FAM234A – Uncharacterized protein in Gallus gallus

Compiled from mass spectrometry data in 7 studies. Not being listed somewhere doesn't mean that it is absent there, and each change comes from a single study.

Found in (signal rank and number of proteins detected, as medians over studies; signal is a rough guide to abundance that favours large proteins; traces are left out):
  DT40 cells [no. 2200 of 6100 (1 study)]
  liver [no. 3100 of 5300 (1 study)]
  bursa of Fabricius (Gallus gallus with Reticuloendotheliosis virus) [no. 3800 of 5600 (1 study)]
  brain [no. 4400 of 6300 (1 study)]

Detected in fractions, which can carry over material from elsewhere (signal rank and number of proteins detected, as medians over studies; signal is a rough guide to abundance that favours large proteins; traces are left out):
  egg yolk, extracellular vesicles [no. 140 of 490 (1 study)]

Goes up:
  chondrogenic micromass cultures from chicken embryonic limb bud chondroprogenitor cells; day 15 vs day 1 of chondrogenic culture: 1.7-fold (n=3)

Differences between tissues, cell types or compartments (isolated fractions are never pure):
  Gallus gallus embryo cells; migrasomes (collagen) vs cell body: 2.1-fold higher (n=3)
  Gallus gallus embryo cells; migrasomes (trypsin) vs cell body: 2.1-fold higher (n=2)